# USP39, U4/U6.U5 tri-snRNP-associated protein 2 in Sus scrofa

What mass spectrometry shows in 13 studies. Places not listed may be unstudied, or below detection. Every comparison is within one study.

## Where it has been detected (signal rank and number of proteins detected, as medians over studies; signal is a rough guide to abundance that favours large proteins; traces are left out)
- pancreas  #1400 of 6500 (2 studies, 650 to 2300)
- pancreatic ductal organoids  #1900 of 8300 (1 study)
- proximal colon  #1700 of 3500 (1 study)
- jejunum  #1700 of 3500 (1 study)
- endometrium  #2200 of 5100 (1 study)
- lung  #2600 of 6100 (1 study)
- right atrium  #2500 of 5200 (1 study)
- lung lower lobe  #2000 of 3200 (1 study)
- pituitary gland  #2900 of 6400 (1 study)
- liver  #2800 of 5600 (1 study)
- anterior pituitary cells  #3000 of 6400 (1 study)
- lung upper lobe  #2000 of 2900 (1 study)
- lung  #2600 of 4600 (1 study)
- left atrium  #2800 of 5200 (1 study)
- distal colon  #2200 of 3200 (1 study)
- longissimus dorsi muscle  #2800 of 5100 (1 study)
- right ventricle  #2900 of 5000 (1 study)
- left ventricle  #2900 of 5000 (1 study)

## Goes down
- 6 months vs 0 months old, large-body Lijiang pigs [longissimus dorsi muscle of large-body Lijiang pigs]: 2.1x (n=3)